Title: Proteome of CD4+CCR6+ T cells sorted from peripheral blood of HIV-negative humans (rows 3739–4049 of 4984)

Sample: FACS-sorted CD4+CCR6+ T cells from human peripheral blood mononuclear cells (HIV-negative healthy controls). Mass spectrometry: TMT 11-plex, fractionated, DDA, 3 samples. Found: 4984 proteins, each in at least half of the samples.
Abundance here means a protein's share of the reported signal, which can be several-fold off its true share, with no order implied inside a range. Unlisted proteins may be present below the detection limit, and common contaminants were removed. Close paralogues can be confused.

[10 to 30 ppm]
Gene name	Name
ABHD17A	Alpha/beta hydrolase domain-containing protein 17A
ABRAXAS1	BRCA1-A complex subunit Abraxas 1
ABT1	Activator of basal transcription 1
ACAN	Aggrecan core protein
ACOX1	Peroxisomal acyl-coenzyme A oxidase 1
ACP2	Lysosomal acid phosphatase
ACSL1	Long-chain-fatty-acid--CoA ligase 1
ACTN3	Alpha-actinin-3
ADO	2-aminoethanethiol dioxygenase
AHSG	Alpha-2-HS-glycoprotein
AKAP17A	A-kinase anchor protein 17A
ALCAM	CD166 antigen
ALKBH5	RNA demethylase ALKBH5
ANAPC7	Anaphase-promoting complex subunit 7
AP1S1	AP-1 complex subunit sigma-1A
APOA4	Apolipoprotein A-IV
APP	Amyloid-beta precursor protein
ARID4B	AT-rich interactive domain-containing protein 4B
ARMH3	Armadillo-like helical domain-containing protein 3
ASF1A	Histone chaperone ASF1A
ATF2	Cyclic AMP-dependent transcription factor ATF-2
ATG16L1	Autophagy-related protein 16-1
AZGP1	Zinc-alpha-2-glycoprotein
BAG1	BAG family molecular chaperone regulator 1
BAG3	BAG family molecular chaperone regulator 3
BCS1L	Mitochondrial chaperone BCS1
BECN1	Beclin-1
BET1	BET1 homolog
BORCS6	BLOC-1-related complex subunit 6
BPHL	Serine hydrolase BPHL
C1orf174	UPF0688 protein C1orf174
C1orf50	Uncharacterized protein C1orf50
C2	Complement C2
CASP10	Caspase-10
CBX6	Chromobox protein homolog 6
CCDC88C	Protein Daple
CCNL1	Cyclin-L1
CCNT1	Cyclin-T1
CD27	CD27 antigen
CD28	T-cell-specific surface glycoprotein CD28
CD300A	CMRF35-like molecule 8
CD38	ADP-ribosyl cyclase/cyclic ADP-ribose hydrolase 1
CD7	T-cell antigen CD7
CDC26	Anaphase-promoting complex subunit CDC26
CDC27	Cell division cycle protein 27 homolog
CDK9	Cyclin-dependent kinase 9
CDKN2C	Cyclin-dependent kinase 4 inhibitor C
CDS2	Phosphatidate cytidylyltransferase 2
CEP120	Centrosomal protein of 120 kDa
CEP43	Centrosomal protein 43
CERS2	Ceramide synthase 2
CGAS	Cyclic GMP-AMP synthase
CHLSN	Protein cholesin
CHURC1	Protein Churchill
CIB1	Calcium and integrin-binding protein 1
CKB	Creatine kinase B-type
CLEC16A	Protein CLEC16A
CLPTM1	Putative lipid scramblase CLPTM1
CNNM3	Metal transporter CNNM3
CNOT10	CCR4-NOT transcription complex subunit 10
CNST	Consortin
COA4	Cytochrome c oxidase assembly factor 4 homolog, mitochondrial
COG2	Conserved oligomeric Golgi complex subunit 2
COLGALT1	Procollagen galactosyltransferase 1
COMMD1	COMM domain-containing protein 1
COX17	Cytochrome c oxidase copper chaperone
COX19	Cytochrome c oxidase assembly protein COX19
CREBBP	CREB-binding protein
CROCC	Rootletin
CRYZL1	Quinone oxidoreductase-like protein 1
CTDSP1	Carboxy-terminal domain RNA polymerase II polypeptide A small phosphatase 1
CYTH4	Cytohesin-4
DAP3	Small ribosomal subunit protein mS29
DAPK3	Death-associated protein kinase 3
DAXX	Death domain-associated protein 6
DCTD	Deoxycytidylate deaminase
DDX19B	ATP-dependent RNA helicase DDX19B
DDX20	Probable ATP-dependent RNA helicase DDX20
DDX54	ATP-dependent RNA helicase DDX54
DHFR	Dihydrofolate reductase
DIS3L2	DIS3-like exonuclease 2
DMBT1	Scavenger receptor cysteine-rich domain-containing protein DMBT1
DOK1	Docking protein 1
ECM1	Extracellular matrix protein 1
EGLN1	Egl nine homolog 1
EIF4E2	Eukaryotic translation initiation factor 4E type 2
EMB	Embigin
EPB41L2	Band 4.1-like protein 2
ETV6	Transcription factor ETV6
EXOG	Nuclease EXOG, mitochondrial
F11	Coagulation factor XI
FAM120B	Constitutive coactivator of peroxisome proliferator-activated receptor gamma
FAT4	Protocadherin Fat 4
FBLN7	Fibulin-7
FBXO3	F-box only protein 3
FCER1G	High affinity immunoglobulin epsilon receptor subunit gamma
GABARAPL2	Gamma-aminobutyric acid receptor-associated protein-like 2
GALK2	N-acetylgalactosamine kinase
GALNT1	Polypeptide N-acetylgalactosaminyltransferase 1
GAMT	Guanidinoacetate N-methyltransferase
GC	Vitamin D-binding protein
GFER	FAD-linked sulfhydryl oxidase ALR
GHDC	GH3 domain-containing protein
GLIPR1	Glioma pathogenesis-related protein 1
GNE	Bifunctional UDP-N-acetylglucosamine 2-epimerase/N-acetylmannosamine kinase
GOLPH3	Golgi phosphoprotein 3
GON7	EKC/KEOPS complex subunit GON7
GOSR2	Golgi SNAP receptor complex member 2
GP5	Platelet glycoprotein V
GPHN	Gephyrin
GPKOW	G-patch domain and KOW motifs-containing protein
GSDMA	Gasdermin-A
GTPBP3	5-taurinomethyluridine-[tRNA] synthase subunit GTPB3, mitochondrial
H2AX	Histone H2AX
HEATR5B	HEAT repeat-containing protein 5B
HMBS	Porphobilinogen deaminase
HMCES	Abasic site processing protein HMCES
HSDL1	Inactive hydroxysteroid dehydrogenase-like protein 1
HUS1	Checkpoint protein HUS1
IFI30	Gamma-interferon-inducible lysosomal thiol reductase
IFIT3	Interferon-induced protein with tetratricopeptide repeats 3
IGFBP1	Insulin-like growth factor-binding protein 1
IGHG2	Immunoglobulin heavy constant gamma 2
IGHM	Immunoglobulin heavy constant mu
IKBKE	Inhibitor of nuclear factor kappa-B kinase subunit epsilon
IL6ST	Interleukin-6 receptor subunit beta
INIP	SOSS complex subunit C
INPP5B	Type II inositol 1,4,5-trisphosphate 5-phosphatase
INTS5	Integrator complex subunit 5
ISOC2	Isochorismatase domain-containing protein 2
JCHAIN	Immunoglobulin J chain
JMJD7	Bifunctional peptidase and (3S)-lysyl hydroxylase JMJD7
KANSL1	KAT8 regulatory NSL complex subunit 1
KIAA0513	Uncharacterized protein KIAA0513
KLC4	Kinesin light chain 4
KMT2A	Histone-lysine N-methyltransferase 2A
KYNU	Kynureninase
LACTB2	Endoribonuclease LACTB2
LETMD1	LETM1 domain-containing protein 1
LMO7	LIM domain only protein 7
LRPAP1	Alpha-2-macroglobulin receptor-associated protein
LRRFIP2	Leucine-rich repeat flightless-interacting protein 2
LRSAM1	E3 ubiquitin-protein ligase LRSAM1
LSM12	Protein LSM12
LTBP4	Latent-transforming growth factor beta-binding protein 4
LTF	Lactotransferrin
LZTFL1	Leucine zipper transcription factor-like protein 1
MAK16	Protein MAK16 homolog
MAN2C1	Alpha-mannosidase 2C1
MAP3K2	Mitogen-activated protein kinase kinase kinase 2
MAT1A	S-adenosylmethionine synthase isoform type-1
MBD3	Methyl-CpG-binding domain protein 3
MBP	Myelin basic protein
MCU	Calcium uniporter protein, mitochondrial
MED24	Mediator of RNA polymerase II transcription subunit 24
MINK1	Misshapen-like kinase 1
MLST8	Target of rapamycin complex subunit LST8
MON2	Protein MON2 homolog
MORC2	ATPase MORC2
MPRIP	Myosin phosphatase Rho-interacting protein
MRPL30	Large ribosomal subunit protein uL30m
MRPS11	Small ribosomal subunit protein uS11m
MRPS21	Small ribosomal subunit protein bS21m
MRPS25	Small ribosomal subunit protein mS25
MT-CO1	Cytochrome c oxidase subunit 1
MTIF3	Translation initiation factor IF-3, mitochondrial
MYO18B	Unconventional myosin-XVIIIb
MYO1C	Unconventional myosin-Ic
MZT2B	Mitotic-spindle organizing protein 2B
NDUFAF3	NADH dehydrogenase [ubiquinone] 1 alpha subcomplex assembly factor 3
NDUFV3	NADH dehydrogenase [ubiquinone] flavoprotein 3, mitochondrial
NFKBIB	NF-kappa-B inhibitor beta
NFKBIE	NF-kappa-B inhibitor epsilon
NFRKB	Nuclear factor related to kappa-B-binding protein
NFYA	Nuclear transcription factor Y subunit alpha
NLE1	Notchless protein homolog 1
NOL10	Nucleolar protein 10
NOL8	Nucleolar protein 8
NPC1	NPC intracellular cholesterol transporter 1
NPTN	Neuroplastin
NR2C2AP	Nuclear receptor 2C2-associated protein
NSDHL	Sterol-4-alpha-carboxylate 3-dehydrogenase, decarboxylating
NSMCE1	Non-structural maintenance of chromosomes element 1 homolog
NTMT1	N-terminal Xaa-Pro-Lys N-methyltransferase 1
NUDT1	Oxidized purine nucleoside triphosphate hydrolase
OAF	Out at first protein homolog
OMA1	Metalloendopeptidase OMA1, mitochondrial
ORC4	Origin recognition complex subunit 4
OSBPL11	Oxysterol-binding protein-related protein 11
PDRG1	p53 and DNA damage-regulated protein 1
PDXDC1	Pyridoxal-dependent decarboxylase domain-containing protein 1
PDXP	Chronophin
PECAM1	Platelet endothelial cell adhesion molecule
PFKM	ATP-dependent 6-phosphofructokinase, muscle type
PHACTR2	Phosphatase and actin regulator 2
PHC2	Polyhomeotic-like protein 2
PHC3	Polyhomeotic-like protein 3
PHKA2	Phosphorylase b kinase regulatory subunit alpha, liver isoform
PHKB	Phosphorylase b kinase regulatory subunit beta
PIGS	GPI-anchor transamidase component PIGS
PKLR	Pyruvate kinase PKLR
PLP2	Proteolipid protein 2
POLB	DNA polymerase beta
POLD1	DNA polymerase delta catalytic subunit
POLR1D	DNA-directed RNA polymerases I and III subunit RPAC2
POLR2I	DNA-directed RNA polymerase II subunit RPB9
POLR2K	DNA-directed RNA polymerases I, II, and III subunit RPABC4
POT1	Protection of telomeres protein 1
PPP1R14B	Protein phosphatase 1 regulatory subunit 14B
PPP2R2D	Serine/threonine-protein phosphatase 2A 55 kDa regulatory subunit B delta isoform
PPP4C	Serine/threonine-protein phosphatase 4 catalytic subunit
PRKAB1	5'-AMP-activated protein kinase subunit beta-1
PRR12	Proline-rich protein 12
PTPRK	Receptor-type tyrosine-protein phosphatase kappa
PWP1	Periodic tryptophan protein 1 homolog
PYCR3	Pyrroline-5-carboxylate reductase 3
RAB24	Ras-related protein Rab-24
RAB43	Ras-related protein Rab-43
RAB6C	Ras-related protein Rab-6C
RABL2B	Rab-like protein 2B
RALGAPA2	Ral GTPase-activating protein subunit alpha-2
RAPGEF1	Rap guanine nucleotide exchange factor 1
RBL2	Retinoblastoma-like protein 2
RBM15B	Putative RNA-binding protein 15B
RBM19	Probable RNA-binding protein 19
RBM7	RNA-binding protein 7
RCC1L	RCC1-like G exchanging factor-like protein
RCN2	Reticulocalbin-2
REL	Proto-oncogene c-Rel
REXO4	RNA exonuclease 4
RIDA	2-iminobutanoate/2-iminopropanoate deaminase
RIN3	Ras and Rab interactor 3
RMC1	Regulator of MON1-CCZ1 complex
RPE	Ribulose-phosphate 3-epimerase
RPL39	Large ribosomal subunit protein eL39
RPP38	Ribonuclease P protein subunit p38
RPTOR	Regulatory-associated protein of mTOR
RSRC2	Arginine/serine-rich coiled-coil protein 2
RUNX3	Runt-related transcription factor 3
RUSF1	RUS family member 1
RWDD4	RWD domain-containing protein 4
RXRB	Retinoic acid receptor RXR-beta
SARM1	NAD(+) hydrolase SARM1
SDF4	45 kDa calcium-binding protein
SEC24D	Protein transport protein Sec24D
SELPLG	P-selectin glycoprotein ligand 1
SEMA4B	Semaphorin-4B
SLC25A46	Mitochondrial outer membrane protein SLC25A46
SLU7	Pre-mRNA-splicing factor SLU7
SMARCAL1	SWI/SNF-related matrix-associated actin-dependent regulator of chromatin subfamily A-like protein 1
SMC2	Structural maintenance of chromosomes protein 2
SNF8	Vacuolar-sorting protein SNF8
SNX20	Sorting nexin-20
SPARCL1	SPARC-like protein 1
SPG21	Maspardin
SRA1	Steroid receptor RNA activator 1
SRPK2	SRSF protein kinase 2
STX11	Syntaxin-11
SUDS3	Sin3 histone deacetylase corepressor complex component SDS3
SUMO4	Small ubiquitin-related modifier 4
SUN1	SUN domain-containing protein 1
SURF2	Surfeit locus protein 2
SYNJ1	Synaptojanin-1
TAF1	Transcription initiation factor TFIID subunit 1
TAF5	Transcription initiation factor TFIID subunit 5
TBC1D10A	TBC1 domain family member 10A
TBC1D22A	TBC1 domain family member 22A
TBCEL	Tubulin-specific chaperone cofactor E-like protein
TCIRG1	V-type proton ATPase 116 kDa subunit a 3
TCN1	Transcobalamin-1
TDP1	Tyrosyl-DNA phosphodiesterase 1
THOC7	THO complex subunit 7
TIMM23B	Mitochondrial import inner membrane translocase subunit Tim23B
TIMMDC1	Complex I assembly factor TIMMDC1, mitochondrial
TINF2	TERF1-interacting nuclear factor 2
TMEM126A	Transmembrane protein 126A
TMEM132C	Transmembrane protein 132C
TMF1	TATA element modulatory factor
TMOD2	Tropomodulin-2
TOE1	Target of EGR1 protein 1
TOMM20	Mitochondrial import receptor subunit TOM20 homolog
TOMM6	Mitochondrial import receptor subunit TOM6 homolog
TOR1AIP2	Torsin-1A-interacting protein 2
TRABD	TraB domain-containing protein
TRIO	Triple functional domain protein
TST	Thiosulfate sulfurtransferase
TTC38	Tetratricopeptide repeat protein 38
TUBB2A	Tubulin beta-2A chain
TUBB4A	Tubulin beta-4A chain
UBE2G2	Ubiquitin-conjugating enzyme E2 G2
UBE2H	Ubiquitin-conjugating enzyme E2 H
USE1	Vesicle transport protein USE1
UTP25	U3 small nucleolar RNA-associated protein 25 homolog
VAMP2	Vesicle-associated membrane protein 2
VASN	Vasorin
VIPAS39	Spermatogenesis-defective protein 39 homolog
VPS36	Vacuolar protein-sorting-associated protein 36
VPS53	Vacuolar protein sorting-associated protein 53 homolog
VPS8	Vacuolar protein sorting-associated protein 8 homolog
VWA5A	von Willebrand factor A domain-containing protein 5A
WARS2	Tryptophan--tRNA ligase, mitochondrial
WBP2	WW domain-binding protein 2
WDR59	GATOR2 complex protein WDR59
ZC3H13	Zinc finger CCCH domain-containing protein 13
ZC3H7A	Zinc finger CCCH domain-containing protein 7A
ZFX	Zinc finger X-chromosomal protein
ZNF326	DBIRD complex subunit ZNF326
ZNF592	Zinc finger protein 592
ZNF706	Zinc finger protein 706
ZNF800	Zinc finger protein 800
ZW10	Centromere/kinetochore protein zw10 homolog